Serum fatty acids and bile acids in male race walkers three hours after exercise compared with baseline

Male student race walkers gave fasting serum before a race walk and again three hours after finishing. Non-esterified fatty acids and bile acids were quantified by targeted reversed-phase tandem mass spectrometry.

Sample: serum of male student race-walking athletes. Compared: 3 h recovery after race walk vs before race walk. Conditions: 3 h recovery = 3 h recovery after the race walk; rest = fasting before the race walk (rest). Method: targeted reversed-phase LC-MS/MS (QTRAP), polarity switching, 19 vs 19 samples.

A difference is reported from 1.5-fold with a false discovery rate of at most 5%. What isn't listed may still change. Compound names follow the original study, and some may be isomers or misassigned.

Of 81 compounds tested, 1 was higher and 1 lower in “3 h recovery” than in “rest”.

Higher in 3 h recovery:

| metabolite | factor | consistent replicates |
| --- | --- | --- |
| Erucic acid | 2.1x | 19/19 |

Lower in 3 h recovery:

| compound | factor | consistent replicates |
| --- | --- | --- |
| 3-Oxochenodeoxycholic acid | 3x | 16/19 |

Few compounds differ by this point, suggesting that the fatty acid surge seen during exercise has largely resolved. The baseline sample was fasting and the recovery sample may have followed a meal, which could influence both fatty acids and bile acids.